Title: APEX2 proximity labelling around SEC23B in human 293T cells with intact TECPR2

SEC23B is one of two human paralogues of the inner COPII coat subunit SEC23, which stimulates GTP hydrolysis by SAR1 during vesicle formation. In this experiment, 293T cells with intact TECPR2 expressed APEX2-SEC23B, and a short peroxidase reaction biotinylated nearby proteins for streptavidin capture. The reference was cells expressing APEX2 alone.

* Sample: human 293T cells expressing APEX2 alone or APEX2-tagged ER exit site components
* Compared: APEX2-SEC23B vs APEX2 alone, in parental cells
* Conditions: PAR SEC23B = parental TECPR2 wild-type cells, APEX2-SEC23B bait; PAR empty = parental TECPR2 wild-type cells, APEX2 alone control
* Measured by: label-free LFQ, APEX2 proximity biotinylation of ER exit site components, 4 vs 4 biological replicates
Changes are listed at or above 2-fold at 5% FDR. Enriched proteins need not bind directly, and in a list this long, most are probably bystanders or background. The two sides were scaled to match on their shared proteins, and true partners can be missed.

Of 774 proteins compared, 272 were enriched.

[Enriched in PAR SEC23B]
* SEC23B (Protein transport protein Sec23B): 16000-fold, 4/4 agree, q=0.0002
* SEC23IP (SEC23-interacting protein): 180-fold, 4/4 agree, q=2e-07
* RANBP2 (E3 SUMO-protein ligase RanBP2): 120-fold, 4/4 agree, q=0.0007
* SEC31A (Protein transport protein Sec31A): 100-fold, 4/4 agree, q=8e-05
* MAP1B (Microtubule-associated protein 1B): 99-fold, 4/4 agree, q=7e-08
* SEC24A (Protein transport protein Sec24A): 56-fold, 4/4 agree, q=3e-05
* SEC24C (Protein transport protein Sec24C): 48-fold, 4/4 agree, q=0.0002
* VCP (Transitional endoplasmic reticulum ATPase): 48-fold, 4/4 agree, q=2e-07
* UBAP2L (Ubiquitin-associated protein 2-like): 46-fold, 4/4 agree, q=4e-06
* USP9X (Ubiquitin carboxyl-terminal hydrolase 9X): 42-fold, 4/4 agree, q=2e-07
* ATXN2L (Ataxin-2-like protein): 42-fold, 4/4 agree, q=0.0002
* EIF3A (Eukaryotic translation initiation factor 3 subunit A): 35-fold, 4/4 agree, q=3e-05
* ACTN4 (Alpha-actinin-4): 34-fold, 4/4 agree, q=2e-05
* PRRC2C (Protein PRRC2C): 34-fold, 4/4 agree, q=6e-09
* ANXA11 (Annexin A11): 30-fold, 4/4 agree, q=1e-06
* ESYT1 (Extended synaptotagmin-1): 29-fold, 4/4 agree, q=2e-06
* DYNC1H1 (Cytoplasmic dynein 1 heavy chain 1): 28-fold, 4/4 agree, q=4e-05
* CLTC (Clathrin heavy chain 1): 26-fold, 4/4 agree, q=8e-08
* EIF4G1 (Eukaryotic translation initiation factor 4 gamma 1): 24-fold, 4/4 agree, q=7e-07
* IRS4 (Insulin receptor substrate 4): 23-fold, 4/4 agree, q=5e-06
* CTTN (Src substrate cortactin): 19-fold, 4/4 agree, q=0.001
* AFDN (Afadin): 18-fold, 4/4 agree, q=4e-06
* PABPC4 (Polyadenylate-binding protein 4): 18-fold, 4/4 agree, q=0.0002
* SPTBN1 (Spectrin beta chain, non-erythrocytic 1): 17-fold, 4/4 agree, q=2e-07
* PFN1 (Profilin-1): 17-fold, 4/4 agree, q=7e-05
* CAPRIN1 (Caprin-1): 17-fold, 4/4 agree, q=2e-05
* EIF3C/EIF3CL (Eukaryotic translation initiation factor 3 subunit C): 16-fold, 4/4 agree, q=4e-06
* ANXA7 (Annexin A7): 14-fold, 4/4 agree, q=7e-07
* FLNB (Filamin-B): 13-fold, 4/4 agree, q=6e-05
* SPTAN1 (Spectrin alpha chain, non-erythrocytic 1): 13-fold, 4/4 agree, q=0.0001
* PABPC1 (Polyadenylate-binding protein 1): 12-fold, 4/4 agree, q=0.0001
* RIF1 (Telomere-associated protein RIF1): 12-fold, 4/4 agree, q=7e-07
* EIF3B (Eukaryotic translation initiation factor 3 subunit B): 12-fold, 4/4 agree, q=0.0005
* CKAP5 (Cytoskeleton-associated protein 5): 11-fold, 4/4 agree, q=3e-05
* RARS1 (Arginine--tRNA ligase, cytoplasmic): 10-fold, 4/4 agree, q=1e-05
* CAD (Multifunctional protein CAD): 9.9-fold, 4/4 agree, q=0.002
* YTHDF2 (YTH domain-containing family protein 2): 9.9-fold, 4/4 agree, q=4e-05
* DDX1 (ATP-dependent RNA helicase DDX1): 9.5-fold, 4/4 agree, q=0.0005
* IQGAP1 (Ras GTPase-activating-like protein IQGAP1): 9.5-fold, 4/4 agree, q=0.01
* SNRNP200 (U5 small nuclear ribonucleoprotein 200 kDa helicase): 8.9-fold, 4/4 agree, q=1e-05
* FKBP4 (Peptidyl-prolyl cis-trans isomerase FKBP4): 8.7-fold, 4/4 agree, q=5e-06
* EPRS1 (Bifunctional glutamate/proline--tRNA ligase): 8.6-fold, 4/4 agree, q=7e-05
* KIF5B (Kinesin-1 heavy chain): 8.2-fold, 4/4 agree, q=5e-05
* NUP153 (Nuclear pore complex protein Nup153): 8-fold, 4/4 agree, q=0.0005
* DDX20 (Probable ATP-dependent RNA helicase DDX20): 7.5-fold, 4/4 agree, q=0.004
* GCN1 (Stalled ribosome sensor GCN1): 7.1-fold, 4/4 agree, q=1e-05
* MDN1 (Midasin): 7-fold, 4/4 agree, q=7e-05
* CANX (Calnexin): 6.7-fold, 4/4 agree, q=0.0002
* SUGP2 (SURP and G-patch domain-containing protein 2): 6.6-fold, 4/4 agree, q=0.0002
* IPO5 (Importin-5): 6.5-fold, 4/4 agree, q=1e-05
* RANGAP1 (Ran GTPase-activating protein 1): 6.4-fold, 4/4 agree, q=0.0003
* HGS (Hepatocyte growth factor-regulated tyrosine kinase substrate): 6.4-fold, 4/4 agree, q=0.002
* CNOT1 (CCR4-NOT transcription complex subunit 1): 6.3-fold, 4/4 agree, q=7e-06
* YIPF5 (Protein YIPF5): 6.3-fold, 4/4 agree, q=5e-05
* TRIM28 (Transcription intermediary factor 1-beta): 6.3-fold, 4/4 agree, q=1e-05
* KTN1 (Kinectin): 6.3-fold, 4/4 agree, q=1e-05
* NUP155 (Nuclear pore complex protein Nup155): 6.2-fold, 4/4 agree, q=0.008
* HCFC1 (Host cell factor 1): 5.8-fold, 4/4 agree, q=0.0005
* QARS1 (Glutamine--tRNA ligase): 5.8-fold, 4/4 agree, q=0.01
* EPB41L3 (Erythrocyte membrane protein band 4.1 like 3): 5.8-fold, 4/4 agree, q=0.0003
* PSMC4 (26S proteasome regulatory subunit 6B): 5.6-fold, 4/4 agree, q=0.0002
* FUBP3 (Far upstream element-binding protein 3): 5.5-fold, 4/4 agree, q=0.002
* FHL1 (Four and a half LIM domains protein 1): 5.5-fold, 4/4 agree, q=0.006
* SUCLA2 (Succinate--CoA ligase [ADP-forming] subunit beta, mitochondrial): 5.4-fold, 4/4 agree, q=0.02
* EEF1D (Elongation factor 1-delta): 5.2-fold, 4/4 agree, q=0.0002
* FLNA (Filamin-A): 5.1-fold, 4/4 agree, q=2e-05
* EFTUD2 (116 kDa U5 small nuclear ribonucleoprotein component): 5.1-fold, 4/4 agree, q=0.0002
* TLN1 (Talin-1): 5-fold, 4/4 agree, q=8e-06
* DNM2 (Dynamin-2): 4.9-fold, 4/4 agree, q=0.0001
* HNRNPUL1 (Heterogeneous nuclear ribonucleoprotein U-like protein 1): 4.8-fold, 4/4 agree, q=0.0003
* EWSR1 (RNA-binding protein EWS): 4.8-fold, 4/4 agree, q=8e-07
* PRPF8 (Pre-mRNA-processing-splicing factor 8): 4.7-fold, 4/4 agree, q=0.0002
* ACSL3 (Fatty acid CoA ligase Acsl3): 4.7-fold, 4/4 agree, q=0.01
* CSDE1 (Cold shock domain-containing protein E1): 4.4-fold, 4/4 agree, q=0.008
* IARS1 (Isoleucine--tRNA ligase, cytoplasmic): 4.4-fold, 4/4 agree, q=9e-05
* PEF1 (Peflin): 4.3-fold, 4/4 agree, q=6e-05
* HUWE1 (E3 ubiquitin-protein ligase HUWE1): 4.2-fold, 4/4 agree, q=0.0002
* KPNA2 (Importin subunit alpha-1): 4.2-fold, 4/4 agree, q=0.004
* IMPDH2 (Inosine-5'-monophosphate dehydrogenase 2): 4.2-fold, 4/4 agree, q=0.003
* COPA (Coatomer subunit alpha): 4.2-fold, 4/4 agree, q=0.0001
* XPO1 (Exportin-1): 4.2-fold, 4/4 agree, q=0.001
* SRPRB (Signal recognition particle receptor subunit beta): 4.1-fold, 4/4 agree, q=0.004
* LARS1 (Leucine--tRNA ligase, cytoplasmic): 4.1-fold, 4/4 agree, q=7e-05
* EPPK1 (Epiplakin): 4-fold, 4/4 agree, q=0.0002
* G3BP1 (Ras GTPase-activating protein-binding protein 1): 4-fold, 4/4 agree, q=0.0008
* DDX3X (ATP-dependent RNA helicase DDX3X): 3.9-fold, 4/4 agree, q=7e-07
* AIMP2 (Aminoacyl tRNA synthase complex-interacting multifunctional protein 2): 3.9-fold, 4/4 agree, q=0.0001
* MARS1 (Methionine--tRNA ligase, cytoplasmic): 3.8-fold, 4/4 agree, q=0.001
* ACTA1/ACTC1/ACTG2/… (Actin, alpha skeletal muscle): 3.8-fold, 4/4 agree, q=0.001
* ZFR (Zinc finger RNA-binding protein): 3.8-fold, 4/4 agree, q=0.0008
* RTCB (RNA-splicing ligase RtcB homolog): 3.7-fold, 4/4 agree, q=0.0005
* ZNF207 (BUB3-interacting and GLEBS motif-containing protein ZNF207): 3.5-fold, 4/4 agree, q=0.0001
* U2SURP (U2 snRNP-associated SURP motif-containing protein): 3.5-fold, 4/4 agree, q=3e-05
* SND1 (Staphylococcal nuclease domain-containing protein 1): 3.5-fold, 4/4 agree, q=0.001
* XRN2 (5'-3' exoribonuclease 2): 3.5-fold, 4/4 agree, q=0.0008
* FUS (RNA-binding protein FUS): 3.4-fold, 4/4 agree, q=1e-05
* KPNB1 (Importin subunit beta-1): 3.4-fold, 4/4 agree, q=7e-05
* SMARCC2 (SWI/SNF complex subunit SMARCC2): 3.3-fold, 4/4 agree, q=0.01
* DNAJA2 (DnaJ homolog subfamily A member 2): 3.3-fold, 4/4 agree, q=0.0008
* AMOT (Angiomotin): 3.2-fold, 4/4 agree, q=0.02
* PRMT1 (Protein arginine N-methyltransferase 1): 3.2-fold, 4/4 agree, q=0.0001
* NKRF (NF-kappa-B-repressing factor): 3.2-fold, 4/4 agree, q=0.002
* PDCD6IP (Programmed cell death 6-interacting protein): 3.2-fold, 4/4 agree, q=0.0004
* HDLBP (Vigilin): 3.1-fold, 4/4 agree, q=0.0004
* TARS1 (Threonine--tRNA ligase 1, cytoplasmic): 3-fold, 4/4 agree, q=0.001
* NOLC1 (Nucleolar and coiled-body phosphoprotein 1): 3-fold, 4/4 agree, q=0.008
* AIMP1 (Aminoacyl tRNA synthase complex-interacting multifunctional protein 1): 3-fold, 4/4 agree, q=0.0009
* EMD (Emerin): 3-fold, 4/4 agree, q=0.0006
* ATP2A2 (Sarcoplasmic/endoplasmic reticulum calcium ATPase 2): 2.9-fold, 4/4 agree, q=0.001
* PRKDC (DNA-dependent protein kinase catalytic subunit): 2.9-fold, 4/4 agree, q=0.002
* NUP214 (Nuclear pore complex protein Nup214): 2.9-fold, 4/4 agree, q=0.0002
* SYNCRIP (Heterogeneous nuclear ribonucleoprotein Q): 2.9-fold, 4/4 agree, q=7e-05
* CKAP2 (Cytoskeleton-associated protein 2): 2.9-fold, 4/4 agree, q=0.0004
* PSMD2 (26S proteasome non-ATPase regulatory subunit 2): 2.8-fold, 4/4 agree, q=0.02
* CNN3 (Calponin-3): 2.8-fold, 4/4 agree, q=0.003
* PSMC2 (26S proteasome regulatory subunit 7): 2.7-fold, 4/4 agree, q=0.0001
* DYNLL2 (Dynein light chain 2, cytoplasmic): 2.7-fold, 4/4 agree, q=0.0006
* PAICS (Bifunctional phosphoribosylaminoimidazole carboxylase/phosphoribosylaminoimidazole succinocarboxamide synthetase): 2.7-fold, 4/4 agree, q=0.005
* YWHAZ (14-3-3 protein zeta/delta): 2.7-fold, 4/4 agree, q=5e-05
* ASNS (Asparagine synthetase [glutamine-hydrolyzing]): 2.7-fold, 4/4 agree, q=0.01
* SNRPD2 (Small nuclear ribonucleoprotein Sm D2): 2.6-fold, 4/4 agree, q=0.02
* SNRPA (U1 small nuclear ribonucleoprotein A): 2.6-fold, 4/4 agree, q=0.001
* EIF3G (Eukaryotic translation initiation factor 3 subunit G): 2.5-fold, 4/4 agree, q=0.0004
* RUVBL1 (RuvB-like 1): 2.5-fold, 4/4 agree, q=0.0003
* AHNAK (Neuroblast differentiation-associated protein AHNAK): 2.5-fold, 4/4 agree, q=0.001
* DARS1 (Aspartate--tRNA ligase, cytoplasmic): 2.5-fold, 4/4 agree, q=0.0002
* PAIP1 (Polyadenylate-binding protein-interacting protein 1): 2.5-fold, 4/4 agree, q=0.01
* TXLNA (Alpha-taxilin): 2.4-fold, 4/4 agree, q=0.0008
* SURF4 (Surfeit locus protein 4): 2.4-fold, 4/4 agree, q=0.05
* SMCHD1 (Structural maintenance of chromosomes flexible hinge domain-containing protein 1): 2.4-fold, 4/4 agree, q=0.002
* YWHAE (14-3-3 protein epsilon): 2.4-fold, 4/4 agree, q=6e-05
* LSM14A (Protein LSM14 homolog A): 2.3-fold, 4/4 agree, q=0.0008
* MATR3 (Matrin-3): 2.3-fold, 4/4 agree, q=0.0008
* SNRPD1 (Small nuclear ribonucleoprotein Sm D1): 2.3-fold, 4/4 agree, q=0.004
* PRP4K (Serine/threonine-protein kinase PRP4 homolog): 2.3-fold, 4/4 agree, q=0.0001
* MKI67 (Proliferation marker protein Ki-67): 2.2-fold, 4/4 agree, q=0.0002
* SMC1A (Structural maintenance of chromosomes protein 1A): 2.2-fold, 4/4 agree, q=0.007
* VARS1 (Valine--tRNA ligase): 2.2-fold, 4/4 agree, q=0.02
* TNPO1 (Transportin-1): 2.2-fold, 4/4 agree, q=0.001
* HSPA1B/HSPA1A (Heat shock 70 kDa protein 1B): 2.2-fold, 4/4 agree, q=0.0001
* SNRPN/SNRPB (Small nuclear ribonucleoprotein-associated protein N): 2.1-fold, 4/4 agree, q=0.0003
* MDC1 (Mediator of DNA damage checkpoint protein 1): 2.1-fold, 4/4 agree, q=0.02
* TRIP13 (Pachytene checkpoint protein 2 homolog): 2.1-fold, 4/4 agree, q=0.002
* CORO1C (Coronin-1C): 2.1-fold, 4/4 agree, q=0.002
* CHERP (Calcium homeostasis endoplasmic reticulum protein): 2.1-fold, 4/4 agree, q=0.0007
* MAP4 (Microtubule-associated protein 4): 2.1-fold, 4/4 agree, q=6e-05
* THRAP3 (Thyroid hormone receptor-associated protein 3): 2.1-fold, 4/4 agree, q=0.04
* GSPT1 (Eukaryotic peptide chain release factor GTP-binding subunit ERF3A): 2.1-fold, 4/4 agree, q=0.001
* SNRNP70 (U1 small nuclear ribonucleoprotein 70 kDa): 2.1-fold, 4/4 agree, q=0.003
* GLRX3 (Glutaredoxin-3): 2.1-fold, 4/4 agree, q=0.0003
* FASN (Fatty acid synthase): 2.1-fold, 4/4 agree, q=0.002
* ALDOA (Fructose-bisphosphate aldolase A): 2.1-fold, 4/4 agree, q=7e-05
* ABCF1 (ATP-binding cassette sub-family F member 1): 2.1-fold, 4/4 agree, q=0.0002
* RBM17 (Splicing factor 45): 2-fold, 4/4 agree, q=0.01
* RTRAF (RNA transcription, translation and transport factor protein): 2-fold, 4/4 agree, q=0.001
* HNRNPA2B1 (Heterogeneous nuclear ribonucleoproteins A2/B1): 2-fold, 4/4 agree, q=0.0002

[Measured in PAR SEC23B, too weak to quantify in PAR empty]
* HSPA6 (Heat shock 70 kDa protein 6): 4/4 replicates
* TJP1 (Tight junction protein 1): 4/4 replicates
* AKAP17A (A-kinase anchor protein 17A): 4/4 replicates
* CEP170 (Centrosomal protein of 170 kDa): 4/4 replicates
* ARID1A (AT-rich interactive domain-containing protein 1A): 4/4 replicates
* TJP2 (Tight junction protein 2): 4/4 replicates
* EIF4B (Eukaryotic translation initiation factor 4B): 4/4 replicates
* LASP1 (LIM and SH3 domain protein 1): 4/4 replicates
* SRI (Sorcin): 4/4 replicates
* AKAP12 (A-kinase anchor protein 12): 4/4 replicates
* ATXN2 (Ataxin-2): 4/4 replicates
* NUDT21 (Cleavage and polyadenylation specificity factor subunit 5): 4/4 replicates
* LSR (Lipolysis-stimulated lipoprotein receptor): 4/4 replicates
* SPAG9 (C-Jun-amino-terminal kinase-interacting protein 4): 4/4 replicates
* PRRC1 (Protein PRRC1): 4/4 replicates
* PHF3 (PHD finger protein 3): 4/4 replicates
* TUBB8 (Tubulin beta-8 chain): 4/4 replicates
* GIT1 (ARF GTPase-activating protein GIT1): 4/4 replicates
* CTNNB1 (Catenin beta-1): 4/4 replicates
* CCAR1 (Cell division cycle and apoptosis regulator protein 1): 4/4 replicates
* AKAP1 (A-kinase anchor protein 1, mitochondrial): 4/4 replicates
* MIA2 (Melanoma inhibitory activity protein 2): 4/4 replicates
* GEMIN5 (Gem-associated protein 5): 4/4 replicates
* RTN1 (Reticulon-1): 4/4 replicates
* PRRC2B (Protein PRRC2B): 4/4 replicates
* KIF11 (Kinesin-like protein KIF11): 4/4 replicates
* STAM (Signal transducing adapter molecule 1): 4/4 replicates
* G3BP2 (Ras GTPase-activating protein-binding protein 2): 4/4 replicates
* WNK1 (Serine/threonine-protein kinase WNK1): 4/4 replicates
* EZR (Ezrin): 4/4 replicates
* DSG2 (Desmoglein-2): 4/4 replicates
* LARP4 (La-related protein 4): 4/4 replicates
* FUBP1 (Far upstream element-binding protein 1): 4/4 replicates
* POLR2A (DNA-directed RNA polymerase II subunit RPB1): 4/4 replicates
* GAPVD1 (GTPase-activating protein and VPS9 domain-containing protein 1): 4/4 replicates
* MACF1 (Microtubule actin crosslinking factor 1): 4/4 replicates
* ZYX (Zyxin): 4/4 replicates
* FAM120A (Constitutive coactivator of PPAR-gamma-like protein 1): 4/4 replicates
* CCAR2 (Cell cycle and apoptosis regulator protein 2): 4/4 replicates
* PDCD6 (Programmed cell death protein 6): 4/4 replicates
* MPRIP (Myosin phosphatase Rho-interacting protein): 4/4 replicates
* YLPM1 (YLP motif-containing protein 1): 4/4 replicates
* BIRC6 (Dual E2 ubiquitin-conjugating enzyme/E3 ubiquitin-protein ligase BIRC6): 4/4 replicates
* GEMIN4 (Gem-associated protein 4): 4/4 replicates
* DIAPH1 (Protein diaphanous homolog 1): 4/4 replicates
* YTHDF1 (YTH domain-containing family protein 1): 4/4 replicates
* CPSF6 (Cleavage and polyadenylation specificity factor subunit 6): 4/4 replicates
* ASCC3 (Activating signal cointegrator 1 complex subunit 3): 4/4 replicates
* LRRFIP1 (Leucine-rich repeat flightless-interacting protein 1): 4/4 replicates
* SYNGR2 (Synaptogyrin-2): 4/4 replicates
* SF1 (Splicing factor 1): 4/4 replicates
* UBR4 (E3 ubiquitin-protein ligase UBR4): 4/4 replicates
* PUM1 (Pumilio homolog 1): 4/4 replicates
* MAPRE1 (Microtubule-associated protein RP/EB family member 1): 4/4 replicates
* STAU1 (Double-stranded RNA-binding protein Staufen homolog 1): 4/4 replicates
* SUMO1 (Small ubiquitin-related modifier 1): 4/4 replicates
* PDCD5 (Programmed cell death protein 5): 4/4 replicates
* GIGYF2 (GRB10-interacting GYF protein 2): 4/4 replicates
* CLINT1 (Clathrin interactor 1): 4/4 replicates
* YTHDF3 (YTH domain-containing family protein 3): 4/4 replicates
* TRIP6 (Thyroid receptor-interacting protein 6): 4/4 replicates
* XPO5 (Exportin-5): 4/4 replicates
* RBM10 (RNA-binding protein 10): 4/4 replicates
* UTRN (Utrophin): 4/4 replicates
* ANKHD1 (Ankyrin repeat and KH domain-containing protein 1): 4/4 replicates
* DIDO1 (Death-inducer obliterator 1): 4/4 replicates
* CPSF7 (Cleavage and polyadenylation specificity factor subunit 7): 4/4 replicates
* SNX9 (Sorting nexin-9): 4/4 replicates
* FAM98A (Protein FAM98A): 4/4 replicates
* GOLGA3 (Golgin subfamily A member 3): 4/4 replicates
* UBAP2 (Ubiquitin-associated protein 2): 4/4 replicates
* LAS1L (Ribosomal biogenesis protein LAS1L): 4/4 replicates
* ABI1 (Abl interactor 1): 4/4 replicates
* SEC24D (Protein transport protein Sec24D): 4/4 replicates
* WDR6 (tRNA (34-2'-O)-methyltransferase regulator WDR6): 4/4 replicates
* CAP1 (Adenylyl cyclase-associated protein 1): 4/4 replicates
* DPYSL2 (Dihydropyrimidinase-related protein 2): 4/4 replicates
* SMN1 (Survival motor neuron protein): 4/4 replicates
* CLTA (Clathrin light chain A): 4/4 replicates
* NCKAP1 (Nck-associated protein 1): 4/4 replicates
* LARP4B (La-related protein 4B): 4/4 replicates
* SEC13 (Protein SEC13 homolog): 4/4 replicates
* PTPN23 (Tyrosine-protein phosphatase non-receptor type 23): 4/4 replicates
* ACTN1 (Alpha-actinin-1): 4/4 replicates
* RTN4 (Reticulon-4): 4/4 replicates
* TTK (Dual specificity protein kinase TTK): 4/4 replicates
* POLR2B (DNA-directed RNA polymerase II subunit RPB2): 4/4 replicates
* ROCK2 (Rho-associated protein kinase 2): 4/4 replicates
* PDLIM1 (PDZ and LIM domain protein 1): 4/4 replicates
* ANK3 (Ankyrin-3): 4/4 replicates
* NCAPD2 (Condensin complex subunit 1): 4/4 replicates
* EDC3 (Enhancer of mRNA-decapping protein 3): 4/4 replicates
* NUP93 (Nuclear pore complex protein Nup93): 4/4 replicates
* AKAP13 (A-kinase anchor protein 13): 4/4 replicates
* BPTF (Nucleosome-remodeling factor subunit BPTF): 4/4 replicates
* EPS15L1 (Epidermal growth factor receptor substrate 15-like 1): 4/4 replicates
* LUZP1 (Leucine zipper protein 1): 4/4 replicates
* OGT (UDP-N-acetylglucosamine--peptide N-acetylglucosaminyltransferase 110 kDa subunit): 4/4 replicates
* EEF1B2 (Elongation factor 1-beta): 4/4 replicates
* NAA15 (N-alpha-acetyltransferase 15, NatA auxiliary subunit): 4/4 replicates
* YWHAG (14-3-3 protein gamma): 4/4 replicates
* CD2AP (CD2-associated protein): 4/4 replicates
* CCDC6 (Coiled-coil domain-containing protein 6): 4/4 replicates
* TOLLIP (Toll interacting protein): 4/4 replicates
* TNKS1BP1 (182 kDa tankyrase-1-binding protein): 4/4 replicates
* NAP1L1 (Nucleosome assembly protein 1-like 1): 4/4 replicates
* TUBA1A/TUBA3E (Tubulin alpha-1A chain): 4/4 replicates
* KIDINS220 (Kinase D-interacting substrate of 220 kDa): 4/4 replicates
* PKP4 (Plakophilin-4): 4/4 replicates
* KLC1 (Kinesin light chain 1): 4/4 replicates
* NUP210 (Nuclear pore membrane glycoprotein 210): 4/4 replicates
* PI4KA (Phosphatidylinositol 4-kinase alpha): 4/4 replicates
* HNRNPH3 (Heterogeneous nuclear ribonucleoprotein H3): 4/4 replicates
* MAPRE2 (Microtubule-associated protein RP/EB family member 2): 4/4 replicates
* HBS1L (HBS1-like protein): 4/4 replicates
* SPCS2 (Signal peptidase complex subunit 2): 4/4 replicates

The bait itself dominates the list because it is overexpressed, and SEC23IP, SEC31A, SEC24A and SEC24C, which together form or bind the COPII coat, are among the top hits. Coatomer alpha (COPA), a COPI subunit acting in the reverse Golgi-to-ER route, is also modestly enriched. Many remaining hits are abundant cytoplasmic proteins such as dynein, clathrin and translation initiation factors.